# Gallus gallus HTATSF1 (HIV-1 Tat specific factor 1)

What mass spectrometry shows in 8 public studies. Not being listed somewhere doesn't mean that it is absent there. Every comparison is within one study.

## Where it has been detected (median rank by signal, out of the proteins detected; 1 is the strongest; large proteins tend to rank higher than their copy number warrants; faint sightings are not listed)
* DT40 cells  #1500 of 6100 (1 study)
* bursa of Fabricius (Gallus gallus with Reticuloendotheliosis virus)  #1400 of 5600 (1 study)
* chondrogenic micromass culture  #1600 of 5900 (1 study)
* midbrain  #2100 of 5800 (1 study)
* liver  #2300 of 5300 (1 study)
* brain  #2700 of 6300 (1 study)

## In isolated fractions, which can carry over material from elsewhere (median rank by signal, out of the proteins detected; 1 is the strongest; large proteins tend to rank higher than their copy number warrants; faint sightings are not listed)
* DT40 cells, chromatin  #1100 of 4200 (1 study)

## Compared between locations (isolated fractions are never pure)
* migrasomes (collagen) vs cell body — Gallus gallus embryo cells — 1.7× lower (n=3)
* migrasomes (trypsin) vs cell body — Gallus gallus embryo cells — 2× lower (n=2)